Title: Effect of a TGF-beta1 pulse on the secretome of human Duchenne muscular dystrophy myotubes

Immortalized myotubes from a Duchenne muscular dystrophy patient, carrying a control siRNA, were exposed to TGF-beta1 (20 ng/ml) for 5 hours and compared with untreated myotubes. After washing, both sets conditioned fresh serum-free medium for 72 hours, and the secreted proteins were compared. TGF-beta signals through SMAD transcription factors and is the main driver of extracellular matrix build-up and fibrosis in dystrophic muscle.

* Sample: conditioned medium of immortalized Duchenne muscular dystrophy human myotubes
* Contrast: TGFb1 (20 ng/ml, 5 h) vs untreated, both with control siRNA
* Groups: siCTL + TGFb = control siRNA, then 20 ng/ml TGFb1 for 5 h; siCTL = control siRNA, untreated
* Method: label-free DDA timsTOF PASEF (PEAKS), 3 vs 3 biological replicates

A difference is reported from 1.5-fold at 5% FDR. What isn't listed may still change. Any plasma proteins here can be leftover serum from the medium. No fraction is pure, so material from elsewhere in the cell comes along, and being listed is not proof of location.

Of 2381 proteins tested, 146 were higher and 26 lower in “siCTL + TGFb” than in “siCTL”.

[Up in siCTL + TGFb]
Gene name	Factor	Consistent replicates	q
LIF	20×	3/3	6e-05
CLU	19×	3/3	0.0001
LTBP1	17×	3/3	0.0001
SERPINE2	17×	3/3	6e-05
SERPINE1	16×	3/3	6e-05
PLXDC2	14×	3/3	0.0008
LFNG	14×	3/3	0.0009
TIMP3	13×	3/3	0.0004
COL4A2	12×	3/3	6e-05
TNFAIP6	12×	3/3	0.004
CPA4	11×	3/3	0.001
INHBA	9.9×	3/3	0.0001
COMP	9.8×	3/3	0.0003
CRLF1	9.6×	3/3	0.04
IL11	9.2×	3/3	0.05
CCN2	9×	3/3	6e-05
COL4A5	8.7×	3/3	9e-05
MFAP2	8.4×	3/3	0.0003
KAZALD1	8.4×	3/3	0.03
BGN	8.3×	3/3	0.0003
TTC9	8×	3/3	0.04
COL12A1	7.9×	3/3	6e-05
LOX	7.7×	3/3	0.001
TGFBI	7.5×	3/3	0.0005
CARNS1	7.3×	3/3	0.0005
ANGPTL7	7.2×	3/3	0.009
CXCL8	7.2×	3/3	0.007
ADAM12	7.1×	3/3	0.003
VEGFA	7.1×	3/3	0.001
PRSS23	7×	3/3	0.0005
IGFBP7	6.4×	3/3	6e-05
SEMA7A	6.3×	3/3	0.0006
POSTN	6.3×	3/3	0.0001
NRG1	6×	3/3	0.004
ANTXR1	6×	3/3	0.001
VEGFC	6×	3/3	0.002
LTBP2	5.9×	3/3	0.004
CXCL12	5.8×	3/3	0.004
CPPED1	5.8×	3/3	0.008
COL5A1	5.7×	3/3	0.0002
FBN2	5.6×	3/3	0.003
FBN1	5.6×	3/3	0.0003
ELN	5.5×	3/3	0.007
CFB	5.5×	3/3	0.006
COL6A3	5.5×	3/3	0.001
YJ005	5.4×	3/3	0.008
CST6	5.4×	3/3	0.008
EFEMP1	5.2×	3/3	0.02
ADAMTS7	5.2×	3/3	0.002
IL1RAP	5.1×	3/3	0.002
CRELD2	5.1×	3/3	0.008
GALNT16	5×	3/3	0.001
IGFBP5	4.9×	3/3	0.001
MMP10	4.9×	3/3	0.01
IGFBP1	4.9×	3/3	0.008
FSTL3	4.7×	3/3	0.0004
MXRA5	4.7×	3/3	0.002
PABPC3	4.6×	3/3	0.0005
PLAU	4.6×	3/3	0.0003
ERAP2	4.6×	3/3	0.005
CTHRC1	4.5×	3/3	0.002
EXT1	4.4×	3/3	0.01
MMP11	4.3×	3/3	0.01
METRNL	4.3×	3/3	0.002
ISLR	4×	3/3	0.001
SSC5D	4×	3/3	0.002
RNASE4	4×	3/3	0.006
CHID1	3.9×	3/3	0.001
IGFBP3	3.9×	3/3	0.001
B4GALT1	3.9×	3/3	0.0005
MMP1	3.9×	3/3	0.009
PXDN	3.9×	3/3	0.002
GREM1	3.9×	3/3	0.02
GALNT10	3.8×	3/3	0.006
COL15A1	3.7×	3/3	0.002
GASK1B	3.7×	3/3	0.03
MMP2	3.6×	3/3	0.006
TIMP1	3.6×	3/3	0.001
C1QTNF5	3.5×	3/3	0.005
VASN	3.4×	3/3	0.005
PDGFRB	3.4×	3/3	0.006
TNFRSF12A	3.4×	3/3	0.001
FN1	3.4×	3/3	0.001
RECK	3.3×	3/3	0.02
MAN1A1	3.3×	3/3	0.008
EMILIN1	3.3×	3/3	0.008
COL5A2	3.2×	3/3	0.002
RBP1	3.1×	3/3	0.01
ITGBL1	3.1×	3/3	0.008
COL2A1	3.1×	3/3	0.009
VCAN	3×	3/3	0.003
ADAMTS4	3×	3/3	0.006
PDGFC	2.9×	3/3	0.01
GNPTG	2.9×	3/3	0.006
TMOD3	2.9×	3/3	0.04
COL1A1	2.9×	3/3	0.006
CYTL1	2.9×	3/3	0.04
LUM	2.9×	3/3	0.003
BMP1	2.8×	3/3	0.005
DCTN1	2.8×	3/3	0.03
CPE	2.8×	3/3	0.02
SRGN	2.8×	3/3	0.01
RPL3	2.7×	3/3	0.006
ADAM9	2.7×	3/3	0.006
HSPA13	2.7×	3/3	0.006
GFRA1	2.6×	3/3	0.006
SEMA3C	2.6×	3/3	0.004
COL1A2	2.6×	3/3	0.007
GLA	2.5×	3/3	0.02
QSOX1	2.5×	3/3	0.002
FSTL1	2.4×	3/3	0.007
GAS6	2.4×	3/3	0.05
TGFB2	2.4×	3/3	0.01
CLSTN1	2.4×	3/3	0.02
CEMIP	2.4×	3/3	0.008
P4HA1	2.4×	3/3	0.01
NIBAN2	2.4×	3/3	0.02
BCAP31	2.4×	3/3	0.01
PDLIM5	2.4×	3/3	0.003
GALNT5	2.3×	3/3	0.007
PTPN11	2.3×	3/3	0.04
DDI2	2.3×	3/3	0.04
ECM1	2.2×	3/3	0.01
CCDC80	2.2×	3/3	0.02
SFRP4	2.2×	3/3	0.01
DYNC1I2	2.2×	3/3	0.02
EXTL2	2.1×	3/3	0.04
PLAT	2.1×	3/3	0.04
COL8A1	2.1×	3/3	0.04
MESD	2.1×	3/3	0.05
CHI3L1	2.1×	3/3	0.03
PSMC4	2×	3/3	0.03
COL11A1	1.9×	3/3	0.02
COL6A2	1.9×	3/3	0.02
SRPX2	1.9×	3/3	0.04
TPP1	1.9×	3/3	0.02
AXL	1.9×	3/3	0.03
PSMC3	1.9×	3/3	0.01
CAT	1.9×	3/3	0.02
ATP6AP1	1.8×	3/3	0.03
ERAP1	1.8×	3/3	0.04
NUCB2	1.8×	3/3	0.02
IGFBP4	1.7×	3/3	0.04

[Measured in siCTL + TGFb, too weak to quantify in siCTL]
Gene	Replicates detected
MEGF6	3/3
COL16A1	3/3
MATN3	3/3

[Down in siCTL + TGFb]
Symbol	Factor	Consistent replicates	q
DLL1	12×	2/2	0.001
GOLGA4	4.1×	2/2	0.05
SECTM1	4×	3/3	0.007
ANKRD1	3.9×	3/3	0.04
SDC4	3.8×	3/3	0.04
GPC4	3.3×	3/3	0.008
RPL7A	3.2×	3/3	0.006
MUSK	3.2×	3/3	0.004
RPL27A	3.2×	3/3	0.03
RPL7	3.1×	3/3	0.006
TSPAN9	3×	3/3	0.04
RPL8	2.9×	3/3	0.02
CTSC	2.9×	3/3	0.008
RPL18	2.8×	3/3	0.04
COMMD6	2.7×	3/3	0.03
MEGF10	2.7×	3/3	0.02
RPS8	2.6×	3/3	0.01
RPL6	2.5×	3/3	0.02
MVP	2.4×	3/3	0.008
OLFML2A	2.2×	3/3	0.02
CTSH	2×	3/3	0.02
RNH1	2×	3/3	0.007
ST8SIA2	1.9×	3/3	0.03
TUBB6	1.9×	3/3	0.03
SCRN1	1.8×	3/3	0.02
TUBB	1.8×	3/3	0.02

The rise is dominated by classic TGF-beta/SMAD targets and matrix proteins: PAI-1 (SERPINE1), glia-derived nexin (SERPINE2), CCN2, LTBP1, TIMP3, IL11, LIF, activin A (INHBA), type IV and XII collagens, biglycan, lysyl oxidase and TGFBI. The declining proteins include the Notch ligand DLL1, the neuromuscular junction receptor MUSK, the muscle stress protein ANKRD1, and several ribosomal proteins. Taken together, the decreases fit a shift away from the myogenic program. The replicates are repeat cultures of one patient's cell line, not different individuals.